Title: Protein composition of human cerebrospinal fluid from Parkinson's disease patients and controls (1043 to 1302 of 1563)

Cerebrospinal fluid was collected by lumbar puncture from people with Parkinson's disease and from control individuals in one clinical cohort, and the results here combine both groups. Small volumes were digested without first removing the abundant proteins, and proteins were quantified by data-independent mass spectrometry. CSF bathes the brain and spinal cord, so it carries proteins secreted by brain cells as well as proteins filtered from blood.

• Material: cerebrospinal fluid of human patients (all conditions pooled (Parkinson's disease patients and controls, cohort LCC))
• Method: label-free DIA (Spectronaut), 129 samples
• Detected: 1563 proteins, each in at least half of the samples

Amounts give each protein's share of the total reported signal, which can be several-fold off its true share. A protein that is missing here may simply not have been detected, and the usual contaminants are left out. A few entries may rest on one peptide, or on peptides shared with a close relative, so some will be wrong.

1043. NECTIN2 (Nectin-2) | 45 ppm
1044. CHST14 (Carbohydrate sulfotransferase 14) | 45 ppm
1045. NSG1 (Neuronal vesicle trafficking-associated protein 1) | 45 ppm
1046. SDCBP (Syntenin-1) | 44 ppm
1047. C11orf87 (Uncharacterized protein C11orf87) | 44 ppm
1048. ACHE (Acetylcholinesterase) | 44 ppm
1049. CPLX2 (Complexin-2) | 44 ppm
1050. CHAD (Chondroadherin) | 44 ppm
1051. HSPD1 (60 kDa heat shock protein, mitochondrial) | 44 ppm
1052. FAM171A1 (Protein FAM171A1) | 44 ppm
1053. NOTCH3 (Neurogenic locus notch homolog protein 3) | 44 ppm
1054. MDGA2 (MAM domain-containing glycosylphosphatidylinositol anchor protein 2) | 44 ppm
1055. UBE2V2 (Ubiquitin-conjugating enzyme E2 variant 2) | 44 ppm
1056. TMEM132D (Transmembrane protein 132D) | 44 ppm
1057. GAA (Lysosomal alpha-glucosidase) | 43 ppm
1058. S100A6 (Protein S100-A6) | 43 ppm
1059. ATP1A1 (Sodium/potassium-transporting ATPase subunit alpha-1) | 43 ppm
1060. CD163 (Scavenger receptor cysteine-rich type 1 protein M130) | 43 ppm
1061. EPHA5 (Ephrin type-A receptor 5) | 43 ppm
1062. CACNA2D3 (Voltage-dependent calcium channel subunit alpha-2/delta-3) | 43 ppm
1063. ADAMTS2 (A disintegrin and metalloproteinase with thrombospondin motifs 2) | 43 ppm
1064. HAGH (Hydroxyacylglutathione hydrolase, mitochondrial) | 43 ppm
1065. GAL3ST4 (Galactose-3-O-sulfotransferase 4) | 43 ppm
1066. KLK10 (Kallikrein-10) | 43 ppm
1067. NUDT5 (ADP-sugar pyrophosphatase) | 42 ppm
1068. BMP1 (Bone morphogenetic protein 1) | 42 ppm
1069. MAN2B1 (Lysosomal alpha-mannosidase) | 42 ppm
1070. MSN (Moesin) | 42 ppm
1071. ERAP1 (Endoplasmic reticulum aminopeptidase 1) | 42 ppm
1072. ABHD14B (Putative protein-lysine deacylase ABHD14B) | 42 ppm
1073. CTSA (Lysosomal protective protein) | 42 ppm
1074. LY96 (Lymphocyte antigen 96) | 42 ppm
1075. ST13 (Hsc70-interacting protein) | 42 ppm
1076. NPDC1 (Neural proliferation differentiation and control protein 1) | 42 ppm
1077. OLFM2 (Noelin-2) | 42 ppm
1078. JAG1 (Protein jagged-1) | 42 ppm
1079. CD109 (CD109 antigen) | 42 ppm
1080. MGAT5 (Alpha-1,6-mannosylglycoprotein 6-beta-N-acetylglucosaminyltransferase A) | 42 ppm
1081. YWHAE (14-3-3 protein epsilon) | 42 ppm
1082. GREM1 (Gremlin-1) | 42 ppm
1083. VWC2 (Brorin) | 42 ppm
1084. CLIC1 (Chloride intracellular channel protein 1) | 41 ppm
1085. CNTNAP5 (Contactin-associated protein-like 5) | 41 ppm
1086. CAMK2D (Calcium/calmodulin-dependent protein kinase type II subunit delta) | 41 ppm
1087. GASK1A (Golgi-associated kinase 1A) | 41 ppm
1088. A8MTW9 (Putative uncharacterized protein ENSP00000380674) | 41 ppm
1089. LAMC3 (Laminin subunit gamma-3) | 41 ppm
1090. GLO1 (Lactoylglutathione lyase) | 41 ppm
1091. HSPA8 (Heat shock cognate 71 kDa protein) | 41 ppm
1092. PDIA4 (Protein disulfide-isomerase A4) | 41 ppm
1093. DDB1 (DNA damage-binding protein 1) | 41 ppm
1094. CPM (Carboxypeptidase M) | 41 ppm
1095. CST6 (Cystatin-M) | 40 ppm
1096. CPXM2 (Inactive carboxypeptidase-like protein X2) | 40 ppm
1097. CXADR (Coxsackievirus and adenovirus receptor) | 40 ppm
1098. SEMA3F (Semaphorin-3F) | 40 ppm
1099. FZD6 (Frizzled-6) | 40 ppm
1100. NME3 (Nucleoside diphosphate kinase 3) | 40 ppm
1101. CPD (Carboxypeptidase D) | 40 ppm
1102. CHST3 (Carbohydrate sulfotransferase 3) | 40 ppm
1103. MDGA1 (MAM domain-containing glycosylphosphatidylinositol anchor protein 1) | 40 ppm
1104. CHST1 (Carbohydrate sulfotransferase 1) | 40 ppm
1105. NUCB2 (Nucleobindin-2) | 40 ppm
1106. PTPRR (Receptor-type tyrosine-protein phosphatase R) | 40 ppm
1107. NME1 (Nucleoside diphosphate kinase A) | 40 ppm
1108. NECTIN3 (Nectin-3) | 40 ppm
1109. FKBP1A (Peptidyl-prolyl cis-trans isomerase FKBP1A) | 39 ppm
1110. DIPK2B (Divergent protein kinase domain 2B) | 39 ppm
1111. AMY2B (Alpha-amylase 2B) | 39 ppm
1112. GDF11 (Growth/differentiation factor 11) | 39 ppm
1113. IGLV2-11 (Immunoglobulin lambda variable 2-11) | 39 ppm
1114. MAP1LC3B2/MAP1LC3B (Microtubule-associated protein 1 light chain 3 beta 2) | 39 ppm
1115. ACP2 (Lysosomal acid phosphatase) | 39 ppm
1116. ACAN (Aggrecan core protein) | 39 ppm
1117. SARAF (Store-operated calcium entry-associated regulatory factor) | 38 ppm
1118. ATP1A2 (Sodium/potassium-transporting ATPase subunit alpha-2) | 38 ppm
1119. IL1RAP (Interleukin-1 receptor accessory protein) | 38 ppm
1120. MESD (LRP chaperone MESD) | 38 ppm
1121. B3GNT9 (UDP-GlcNAc:betaGal beta-1,3-N-acetylglucosaminyltransferase 9) | 38 ppm
1122. HHIPL1 (HHIP-like protein 1) | 38 ppm
1123. SNCG (Gamma-synuclein) | 38 ppm
1124. TFRC (Transferrin receptor protein 1) | 38 ppm
1125. YWHAG (14-3-3 protein gamma) | 38 ppm
1126. FLRT2 (Leucine-rich repeat transmembrane protein FLRT2) | 37 ppm
1127. TRIL (TLR4 interactor with leucine rich repeats) | 37 ppm
1128. JAM3 (Junctional adhesion molecule C) | 37 ppm
1129. IGHV3-72 (Immunoglobulin heavy variable 3-72) | 37 ppm
1130. ACE (Angiotensin-converting enzyme) | 37 ppm
1131. GLG1 (Golgi apparatus protein 1) | 37 ppm
1132. SMOC1 (SPARC-related modular calcium-binding protein 1) | 37 ppm
1133. CFHR2 (Complement factor H-related protein 2) | 37 ppm
1134. THBS1 (Thrombospondin-1) | 37 ppm
1135. IGHV2-70 (Immunoglobulin heavy variable 2-70) | 37 ppm
1136. ACYP1 (Acylphosphatase-1) | 37 ppm
1137. UBE2N (Ubiquitin-conjugating enzyme E2 N) | 37 ppm
1138. SEMA6C (Semaphorin-6C) | 37 ppm
1139. SLC38A10 (Solute carrier family 38 member 10) | 37 ppm
1140. PGM1 (Phosphoglucomutase-1) | 36 ppm
1141. MMP17 (Matrix metalloproteinase-17) | 36 ppm
1142. VNN3 (Vascular non-inflammatory molecule 3) | 36 ppm
1143. NHLRC3 (NHL repeat-containing protein 3) | 36 ppm
1144. IGHV1-18 (Immunoglobulin heavy variable 1-18) | 36 ppm
1145. PAMR1 (Inactive serine protease PAMR1) | 36 ppm
1146. EMILIN3 (EMILIN-3) | 36 ppm
1147. FLNC (Filamin-C) | 36 ppm
1148. SYT1 (Synaptotagmin-1) | 36 ppm
1149. ROBO2 (Roundabout homolog 2) | 35 ppm
1150. IGHV3-64 (Immunoglobulin heavy variable 3-64) | 35 ppm
1151. CLIC4 (Chloride intracellular channel protein 4) | 35 ppm
1152. PTK7 (Inactive tyrosine-protein kinase 7) | 35 ppm
1153. CCDC126 (Coiled-coil domain-containing protein 126) | 35 ppm
1154. BLMH (Bleomycin hydrolase) | 35 ppm
1155. GSR (Glutathione reductase, mitochondrial) | 35 ppm
1156. PLBD2 (Putative phospholipase B-like 2) | 35 ppm
1157. PEPD (Xaa-Pro dipeptidase) | 35 ppm
1158. IDH1 (Isocitrate dehydrogenase [NADP] cytoplasmic) | 35 ppm
1159. VMO1 (Vitelline membrane outer layer protein 1 homolog) | 35 ppm
1160. GALNT15 (Polypeptide N-acetylgalactosaminyltransferase 15) | 35 ppm
1161. HAPLN4 (Hyaluronan and proteoglycan link protein 4) | 35 ppm
1162. SCN2B (Sodium channel regulatory subunit beta-2) | 35 ppm
1163. SLITRK2 (SLIT and NTRK-like protein 2) | 35 ppm
1164. CNTN3 (Contactin-3) | 34 ppm
1165. COL5A1 (Collagen alpha-1(V) chain) | 34 ppm
1166. SERPINB6 (Serpin B6) | 34 ppm
1167. VIM (Vimentin) | 34 ppm
1168. BTN2A1/BTN2A2 (Butyrophilin subfamily 2 member A1) | 34 ppm
1169. A4GALT (Lactosylceramide 4-alpha-galactosyltransferase) | 34 ppm
1170. MELTF (Melanotransferrin) | 34 ppm
1171. ADAM28 (Disintegrin and metalloproteinase domain-containing protein 28) | 34 ppm
1172. MARCO (Macrophage receptor MARCO) | 34 ppm
1173. BACE1 (Beta-secretase 1) | 34 ppm
1174. CLMP (CXADR-like membrane protein) | 34 ppm
1175. TIE1 (Tyrosine-protein kinase receptor Tie-1) | 34 ppm
1176. BDNF (Neurotrophic factor BDNF precursor form) | 34 ppm
1177. VWF (von Willebrand factor) | 33 ppm
1178. ST8SIA5 (Alpha-2,8-sialyltransferase 8E) | 33 ppm
1179. GPC4 (Glypican-4) | 33 ppm
1180. CD9 (CD9 antigen) | 33 ppm
1181. COL16A1 (Collagen alpha-1(XVI) chain) | 33 ppm
1182. LILRA2 (Leukocyte immunoglobulin-like receptor subfamily A member 2) | 33 ppm
1183. GGCT (Gamma-glutamylcyclotransferase) | 33 ppm
1184. COL5A2 (Collagen alpha-2(V) chain) | 33 ppm
1185. BID (BH3-interacting domain death agonist) | 33 ppm
1186. CRELD1 (Protein disulfide isomerase CRELD1) | 33 ppm
1187. CFL1 (Cofilin-1) | 33 ppm
1188. DMKN (Dermokine) | 33 ppm
1189. CTHRC1 (Collagen triple helix repeat-containing protein 1) | 33 ppm
1190. REG1A (Lithostathine-1-alpha) | 33 ppm
1191. LAMA5 (Laminin subunit alpha-5) | 33 ppm
1192. KITLG (Kit ligand) | 32 ppm
1193. TAFA2 (Chemokine-like protein TAFA-2) | 32 ppm
1194. ATRNL1 (Attractin-like protein 1) | 32 ppm
1195. CDH9 (Cadherin-9) | 32 ppm
1196. GLA (Alpha-galactosidase A) | 32 ppm
1197. CKB (Creatine kinase B-type) | 32 ppm
1198. SMPDL3A (Cyclic GMP-AMP phosphodiesterase SMPDL3A) | 32 ppm
1199. FKBP4 (Peptidyl-prolyl cis-trans isomerase FKBP4) | 32 ppm
1200. BMP6 (Bone morphogenetic protein 6) | 32 ppm
1201. PEA15 (Astrocytic phosphoprotein PEA-15) | 32 ppm
1202. CRABP1 (Cellular retinoic acid-binding protein 1) | 32 ppm
1203. RELT (Tumor necrosis factor receptor superfamily member 19L) | 32 ppm
1204. RECK (Reversion-inducing cysteine-rich protein with Kazal motifs) | 32 ppm
1205. CALU (Calumenin) | 32 ppm
1206. MAN2B2 (Epididymis-specific alpha-mannosidase) | 32 ppm
1207. BMP7 (Bone morphogenetic protein 7) | 32 ppm
1208. UBQLN1 (Ubiquilin-1) | 31 ppm
1209. TMEM59L (Transmembrane protein 59-like) | 31 ppm
1210. F13A1 (Coagulation factor XIII A chain) | 31 ppm
1211. CSF2RA (Granulocyte-macrophage colony-stimulating factor receptor subunit alpha) | 31 ppm
1212. ATOX1 (Copper transport protein ATOX1) | 31 ppm
1213. GMFB (Glia maturation factor beta) | 31 ppm
1214. CD74 (HLA class II histocompatibility antigen gamma chain) | 31 ppm
1215. HEPACAM (Hepatic and glial cell adhesion molecule) | 31 ppm
1216. CDH20 (Cadherin-20) | 31 ppm
1217. B3GNT8 (UDP-GlcNAc:betaGal beta-1,3-N-acetylglucosaminyltransferase 8) | 31 ppm
1218. GDI1 (Rab GDP dissociation inhibitor alpha) | 31 ppm
1219. DNAJC3 (DnaJ homolog subfamily C member 3) | 31 ppm
1220. IGHV1-46 (Immunoglobulin heavy variable 1-46) | 31 ppm
1221. B4GALT3 (Beta-1,4-galactosyltransferase 3) | 31 ppm
1222. CLUL1 (Clusterin-like protein 1) | 31 ppm
1223. ROBO4 (Roundabout homolog 4) | 31 ppm
1224. JAML (Junctional adhesion molecule-like) | 31 ppm
1225. EPHA7 (Ephrin type-A receptor 7) | 31 ppm
1226. PGLS (6-phosphogluconolactonase) | 31 ppm
1227. CHST12 (Carbohydrate sulfotransferase 12) | 30 ppm
1228. SMPD1 (Sphingomyelin phosphodiesterase) | 30 ppm
1229. VLDLR (Very low-density lipoprotein receptor) | 30 ppm
1230. COL21A1 (Collagen alpha-1(XXI) chain) | 30 ppm
1231. CCER2 (Coiled-coil domain-containing glutamate-rich protein 2) | 30 ppm
1232. SUGT1 (Protein SGT1 homolog) | 30 ppm
1233. WDR1 (WD repeat-containing protein 1) | 30 ppm
1234. LRFN2 (Leucine-rich repeat and fibronectin type-III domain-containing protein 2) | 30 ppm
1235. SCUBE1 (Signal peptide, CUB and EGF-like domain-containing protein 1) | 30 ppm
1236. STMN3 (Stathmin-3) | 30 ppm
1237. DPP3 (Dipeptidyl peptidase 3) | 30 ppm
1238. AMPH (Amphiphysin) | 30 ppm
1239. FSCN1 (Fascin) | 30 ppm
1240. FCN3 (Ficolin-3) | 30 ppm
1241. NXPH3 (Neurexophilin-3) | 30 ppm
1242. CD33 (Myeloid cell surface antigen CD33) | 30 ppm
1243. FLNA (Filamin-A) | 30 ppm
1244. FLRT1 (Leucine-rich repeat transmembrane protein FLRT1) | 29 ppm
1245. CA1 (Carbonic anhydrase 1) | 29 ppm
1246. TRHDE (Thyrotropin-releasing hormone-degrading ectoenzyme) | 29 ppm
1247. ARSG (Arylsulfatase G) | 29 ppm
1248. HLA-DPA1 (HLA class II histocompatibility antigen, DP alpha 1 chain) | 29 ppm
1249. NPNT (Nephronectin) | 29 ppm
1250. PPP5C (Serine/threonine-protein phosphatase 5) | 29 ppm
1251. MATN3 (Matrilin-3) | 29 ppm
1252. TMEM130 (Transmembrane protein 130) | 29 ppm
1253. PMCH (Pro-MCH) | 29 ppm
1254. MIA3 (Transport and Golgi organization protein 1 homolog) | 29 ppm
1255. CEL (Bile salt-activated lipase) | 29 ppm
1256. PBXIP1 (Pre-B-cell leukemia transcription factor-interacting protein 1) | 29 ppm
1257. SUMF2 (Inactive C-alpha-formylglycine-generating enzyme 2) | 29 ppm
1258. PDIA6 (Protein disulfide-isomerase A6) | 29 ppm
1259. LMLN (Leishmanolysin-like peptidase) | 29 ppm
1260. GPR180 (Integral membrane protein GPR180) | 29 ppm
1261. ADAM17 (Disintegrin and metalloproteinase domain-containing protein 17) | 29 ppm
1262. FHL1 (Four and a half LIM domains protein 1) | 29 ppm
1263. CHST6 (Carbohydrate sulfotransferase 6) | 29 ppm
1264. DCBLD1 (Discoidin, CUB and LCCL domain-containing protein 1) | 28 ppm
1265. FAH (Fumarylacetoacetase) | 28 ppm
1266. GNB1 (Guanine nucleotide-binding protein G(I)/G(S)/G(T) subunit beta-1) | 28 ppm
1267. PODN (Podocan) | 28 ppm
1268. TNFSF12 (Tumor necrosis factor ligand superfamily member 12) | 28 ppm
1269. IFT74 (Intraflagellar transport protein 74 homolog) | 28 ppm
1270. TMEM132E (Transmembrane protein 132E) | 28 ppm
1271. GLB1 (Beta-galactosidase) | 28 ppm
1272. EXT1 (Exostosin-1) | 28 ppm
1273. LAMA4 (Laminin subunit alpha-4) | 28 ppm
1274. IGFBP1 (Insulin-like growth factor-binding protein 1) | 28 ppm
1275. WNT4 (Protein Wnt-4) | 28 ppm
1276. EMILIN1 (EMILIN-1) | 28 ppm
1277. ADGRG1 (Adhesion G-protein coupled receptor G1) | 28 ppm
1278. KCTD12 (BTB/POZ domain-containing protein KCTD12) | 28 ppm
1279. ANGPTL4 (Angiopoietin-related protein 4) | 28 ppm
1280. TMPRSS5 (Transmembrane protease serine 5) | 28 ppm
1281. SLC39A6 (Zinc transporter ZIP6) | 28 ppm
1282. ATF6B (Cyclic AMP-dependent transcription factor ATF-6 beta) | 27 ppm
1283. JAM2 (Junctional adhesion molecule B) | 27 ppm
1284. NETO1 (Neuropilin and tolloid-like protein 1) | 27 ppm
1285. DPYSL2 (Dihydropyrimidinase-related protein 2) | 27 ppm
1286. RGN (Regucalcin) | 27 ppm
1287. SERPINB1 (Leukocyte elastase inhibitor) | 27 ppm
1288. RFNG (Beta-1,3-N-acetylglucosaminyltransferase radical fringe) | 27 ppm
1289. TOLLIP (Toll-interacting protein) | 27 ppm
1290. TPPP3 (Tubulin polymerization-promoting protein family member 3) | 27 ppm
1291. ENTPD6 (Ectonucleoside triphosphate diphosphohydrolase 6) | 27 ppm
1292. ATP1B1 (Sodium/potassium-transporting ATPase subunit beta-1) | 27 ppm
1293. DNM1 (Dynamin-1) | 27 ppm
1294. FABP4 (Fatty acid-binding protein, adipocyte) | 27 ppm
1295. RAD23B (UV excision repair protein RAD23 homolog B) | 27 ppm
1296. IDUA (Alpha-L-iduronidase) | 27 ppm
1297. SEMA3E (Semaphorin-3E) | 27 ppm
1298. TUBA1A/TUBA1C (Tubulin alpha-1A chain) | 27 ppm
1299. LYSMD3 (LysM and putative peptidoglycan-binding domain-containing protein 3) | 27 ppm
1300. LY75 (Lymphocyte antigen 75) | 27 ppm
1301. RBP3 (Retinol-binding protein 3) | 26 ppm
1302. EIF5A (Eukaryotic translation initiation factor 5A-1) | 26 ppm